Title: Proteins in oral lavage of K18-hACE2 transgenic mice before SARS-CoV-2 inoculation

K18-hACE2 mice carry the human ACE2 receptor under a keratin 18 promoter, which makes them susceptible to SARS-CoV-2 and to severe respiratory disease. Oral lavage fluid was collected from anaesthetised male mice before they were inoculated with either active or UV-inactivated virus. Lavage from several mice was pooled because each sample held little protein. Proteins were precipitated with ethanol and identified by label-free shotgun proteomics.

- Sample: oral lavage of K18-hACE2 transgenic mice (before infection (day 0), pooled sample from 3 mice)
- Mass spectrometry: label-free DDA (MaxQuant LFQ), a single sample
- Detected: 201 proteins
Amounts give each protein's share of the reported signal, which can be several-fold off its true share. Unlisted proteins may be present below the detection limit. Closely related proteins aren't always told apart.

rank	gene name	description	amount (%)
1	Alb	Albumin	29
2	Obp1b	Odorant-binding protein 1b	16
3	Obp1a	Odorant-binding protein 1a	10
4	Bpifb9a	Vomeromodulin	5
5	Obp2a	Odorant-binding protein 2a	4.7
6	Pip	Prolactin-inducible protein homolog	4.1
7	Krt4	Keratin, type II cytoskeletal 4	2.9
8	Mup5	Major urinary protein 5	2.2
9	Krt6a	Keratin, type II cytoskeletal 6A	2
10	Mup4	Major urinary protein 4	1.4
11	Krt13	Keratin, type I cytoskeletal 13	1.4
12	Chil4	Chitinase-like protein 4	1.4
13	Ca6	Carbonic anhydrase 6	1.2
14	Amy1	Alpha-amylase 1	1.1
15	Krt76	Keratin, type II cytoskeletal 2 oral	1
16	Wfdc12	WAP four-disulfide core domain protein 12	1
17	Serpina1d	Alpha-1-antitrypsin 1-4	1
18	Serpina3k	Serine protease inhibitor A3K	0.74
19	A2ml1	Alpha-2-macroglobulin-like protein 1	0.71
20	Muc19	Mucin-19	0.63
21	Bpifa2	BPI fold-containing family A member 2	0.59
22	Dnase1	Deoxyribonuclease-1	0.5
23	Serpina1e	Alpha-1-antitrypsin 1-5	0.45
24	Smr3a	Submaxillary gland androgen-regulated protein 3A	0.43
25	Hpx	Hemopexin	0.42
26	Klk1	Kallikrein-1	0.38
27	Serpina1a	Alpha-1-antitrypsin 1-1	0.37
28	Actg1	Actin, cytoplasmic 2	0.37
29	Krt16	Keratin, type I cytoskeletal 16	0.36
30	Leg1	Protein LEG1 homolog	0.3
31	Tf	Serotransferrin	0.29
32	S100a9	Protein S100-A9	0.27
33	Chil3	Chitinase-like protein 3	0.26
34	Chia	Acidic mammalian chitinase	0.26
35	Pzp	Pregnancy zone protein	0.23
36	Lcn3	Vomeronasal secretory protein 1	0.22
37	Wfdc18	WAP four-disulfide core domain protein 18	0.2
38	Scgb2b20	Secretoglobin family 2B member 20	0.18
39	Krt15	Keratin, type I cytoskeletal 15	0.16
40	Sfn	14-3-3 protein sigma	0.16
41	Ngp	Neutrophilic granule protein	0.15
42	H4c1	Histone H4	0.15
43	S100a8	Protein S100-A8	0.15
44	Gapdh	Glyceraldehyde-3-phosphate dehydrogenase	0.14
45	Tmsb4x	Thymosin beta-4	0.14
46	Kng1	Kininogen-1	0.13
47	Krt6b	Keratin, type II cytoskeletal 6B	0.12
48	Ltf	Lactotransferrin	0.12
49	Hist1h2bp/H2bc12/H2bc4/…	Histone H2B type 1-P	0.12
50	Camp	Cathelicidin antimicrobial peptide	0.11
51	Phb1	Prohibitin 1	0.11
52	H2ac20/Hist2h2aa1	Histone H2A type 2-C	0.11
53	Gc	Vitamin D-binding protein	0.11
54	Serpina1b	Alpha-1-antitrypsin 1-2	0.1
55	Ahsg	Alpha-2-HS-glycoprotein	0.096
56	Pkm	Pyruvate kinase PKM	0.092
57	Apoa1	Apolipoprotein A-I	0.091
58	Ggh	Gamma-glutamyl hydrolase	0.089
59	Mug1	Murinoglobulin-1	0.088
60	Lcn4	Vomeronasal secretory protein 2	0.087
61	Col1a1	Collagen alpha-1(I) chain	0.087
62	Klk1b3	Kallikrein 1-related peptidase b3	0.085
63	Klk1b11	Kallikrein 1-related peptidase b11	0.085
64	Ada	Adenosine deaminase	0.082
65	Bpifb2	BPI fold-containing family B member 2	0.081
66	Pglyrp1	Peptidoglycan recognition protein 1	0.08
67	Sprr1a	Cornifin-A	0.079
68	Anxa2	Annexin A2	0.074
69	Pigr	Polymeric immunoglobulin receptor	0.071
70	Ces1c	Carboxylesterase 1C	0.066
71	Gp2	Pancreatic secretory granule membrane major glycoprotein GP2	0.063
72	Krt14	Keratin, type I cytoskeletal 14	0.063
73	Hspd1	60 kDa heat shock protein, mitochondrial	0.062
74	Serpinc1	Antithrombin-III	0.06
75	Anxa1	Annexin A1	0.058
76	Scgb2b2	Secretoglobin family 2B member 2	0.058
77	Calm4	Calmodulin-4	0.056
78	Orm1	Alpha-1-acid glycoprotein 1	0.056
79	Hspb1	Heat shock protein beta-1	0.055
80	Calm3/Calm2/Calm1	Calmodulin-3	0.052
81	Fetub	Fetuin-B	0.048
82	P01878	Ig alpha chain C region	0.047
83	Tubb4b	Tubulin beta-4B chain	0.046
84	Pls3	Plastin-3	0.042
85	Hp	Haptoglobin	0.042
86	Agt	Angiotensinogen	0.041
87	Ttr	Transthyretin	0.041
88	Apoa2	Apolipoprotein A-II	0.04
89	Krt24	Keratin, type I cytoskeletal 24	0.036
90	Clu	Clusterin	0.036
91	Atp5f1b	ATP synthase F(1) complex catalytic subunit beta, mitochondrial	0.036
92	Vim	Vimentin	0.035
93	Arhgdib	Rho GDP-dissociation inhibitor 2	0.034
94	H1-4	Histone H1.4	0.034
95	Klk1b26	Kallikrein 1-related peptidase b26	0.033
96	Fabp5	Fatty acid-binding protein 5	0.033
97	Gsn	Gelsolin	0.032
98	Igkc	Immunoglobulin kappa constant	0.031
99	Ppia	Peptidyl-prolyl cis-trans isomerase A	0.031
100	Myh9	Myosin-9	0.03
101	Cp	Ceruloplasmin	0.029
102	S100a6	Protein S100-A6	0.028
103	Mmp9	Matrix metalloproteinase-9	0.028
104	Tuba1b	Tubulin alpha-1B chain	0.028
105	Plg	Plasminogen	0.026
106	Rptn	Repetin	0.025
107	C3	Complement C3	0.024
108	Tuba1a/Tuba3a	Tubulin alpha-1A chain	0.024
109	Qsox1	Sulfhydryl oxidase 1	0.024
110	Egfr	Epidermal growth factor receptor	0.023
111	Hrg	Histidine-rich glycoprotein	0.023
112	Jup	Junction plakoglobin	0.023
113	Serpinb12	Serpin B12	0.023
114	Alox15	Polyunsaturated fatty acid lipoxygenase ALOX15	0.022
115	Fga	Fibrinogen alpha chain	0.022
116	Mup18/Mup6/Mup11/…	Major urinary protein 18	0.021
117	Retnlg	Resistin-like gamma	0.021
118	H1-3	Histone H1.3	0.021
119	Sprr3	Small proline-rich protein 3	0.021
120	Krt5	Keratin, type II cytoskeletal 5	0.02
121	Klk1b27	Kallikrein 1-related peptidase b27	0.02
122	Bpifb1	BPI fold-containing family B member 1	0.019
123	Prdx5	Peroxiredoxin-5, mitochondrial	0.019
124	Klk1b9	Kallikrein 1-related peptidase b9	0.019
125	Selenbp1/Selenbp2	Methanethiol oxidase	0.019
126	Ighg2b	Immunoglobulin heavy constant gamma 2B	0.018
127	Cfb	Complement factor B	0.018
128	Lcp1	Plastin-2	0.018
129	Ywhaz	14-3-3 protein zeta/delta	0.017
130	Afm	Afamin	0.017
131	Apoh	Beta-2-glycoprotein 1	0.017
132	P01864	Ig gamma-2A chain C region secreted form	0.017
133	Serpina3m	Serine protease inhibitor A3M	0.017
134	Dmbt1	Scavenger receptor cysteine-rich domain-containing protein DMBT1	0.016
135	Klk14	Kallikrein-14	0.016
136	Pfn1	Profilin-1	0.016
137	S100a11	Protein S100-A11	0.016
138	Ctsd	Cathepsin D	0.015
139	Cap1	Adenylyl cyclase-associated protein 1	0.014
140	Tgm3	Protein-glutamine gamma-glutamyltransferase E	0.014
141	Gstm1	Glutathione S-transferase Mu 1	0.014
142	Hrnr	Hornerin	0.014
143	Dsc2	Desmocollin-2	0.014
144	Fgb	Fibrinogen beta chain	0.014
145	Dsc1	Desmocollin-1	0.013
146	Vtn	Vitronectin	0.013
147	Klkb1	Plasma kallikrein	0.013
148	Tkt	Transketolase	0.013
149	Cfd	Complement factor D	0.013
150	Serping1	Plasma protease C1 inhibitor	0.013
151	Ambp	Protein AMBP	0.013
152	Fgg	Fibrinogen gamma chain	0.012
153	Tcn2	Transcobalamin-2	0.012
154	Pgd	6-phosphogluconate dehydrogenase, decarboxylating	0.012
155	P4hb	Protein disulfide-isomerase	0.011
156	P03977	Ig kappa chain V-III region 50S10.1	0.011
157	Ighm	Immunoglobulin heavy constant mu	0.011
158	H1-5	Histone H1.5	0.011
159	Gpi	Glucose-6-phosphate isomerase	0.011
160	Cst5	Cystatin-D	0.01
161	C5	Complement C5	0.01
162	Apoa4	Apolipoprotein A-IV	0.01
163	Elane	Neutrophil elastase	0.0099
164	Gnai3/Gnai1/Gnai2	Guanine nucleotide-binding protein G(i) subunit alpha-3	0.0094
165	Dsg1b	Desmoglein-1-beta	0.0092
166	Nucb2	Nucleobindin-2	0.0091
167	Pon1	Serum paraoxonase/arylesterase 1	0.009
168	Sod1	Superoxide dismutase [Cu-Zn]	0.0087
169	Aldh3a1	Aldehyde dehydrogenase, dimeric NADP-preferring	0.0086
170	Cfh	Complement factor H	0.0086
171	H2-Q10	H-2 class I histocompatibility antigen, Q10 alpha chain	0.0084
172	Coro1a	Coronin-1A	0.0083
173	Prtn3	Myeloblastin	0.0083
174	P03987	Ig gamma-3 chain C region	0.0081
175	Eef1a1/Eef1a2	Elongation factor 1-alpha 1	0.008
176	Tpi1	Triosephosphate isomerase	0.0077
177	Eno1	Alpha-enolase	0.0076
178	Hspa8	Heat shock cognate 71 kDa protein	0.0075
179	Lypd5	Ly6/PLAUR domain-containing protein 5	0.0075
180	Pgk1	Phosphoglycerate kinase 1	0.0074
181	Ldha	L-lactate dehydrogenase A chain	0.0071
182	Ywhae	14-3-3 protein epsilon	0.0066
183	Itih2	Inter-alpha-trypsin inhibitor heavy chain H2	0.0063
184	Eef2	Elongation factor 2	0.0062
185	Acta1/Actc1/Acta2/…	Actin, alpha skeletal muscle	0.0061
186	Crisp1	Cysteine-rich secretory protein 1	0.0061
187	Apoe	Apolipoprotein E	0.006
188	Lgals7	Galectin-7	0.0058
189	Prdx6	Peroxiredoxin-6	0.0057
190	Arg1	Arginase-1	0.0055
191	Actr3	Actin-related protein 3	0.0055
192	Fn1	Fibronectin	0.0049
193	Dsp	Desmoplakin	0.0043
194	C4b	Complement C4-B	0.0043
195	Serpinb1a	Leukocyte elastase inhibitor A	0.0043
196	Hspa5	Endoplasmic reticulum chaperone BiP	0.0041
197	Lmna	Prelamin-A/C	0.0033
198	Actn4	Alpha-actinin-4	0.0032
199	Aldoa	Fructose-bisphosphate aldolase A	0.0017
200	Cltc	Clathrin heavy chain 1	0.0016
201	Vcp	Transitional endoplasmic reticulum ATPase	0.0015

The list mixes plasma proteins (albumin, alpha-1-antitrypsins, hemopexin, serotransferrin) with salivary and upper-airway secretory proteins such as odorant-binding proteins, vomeromodulin, prolactin-inducible protein, carbonic anhydrase 6, alpha-amylase, mucin-19 and kallikrein-1. Keratins 4, 13 and 76 are typical of the non-keratinised and oral mucosal epithelium, so shed epithelial cells contribute. Because this is a single pooled sample, it gives no information on variation between animals.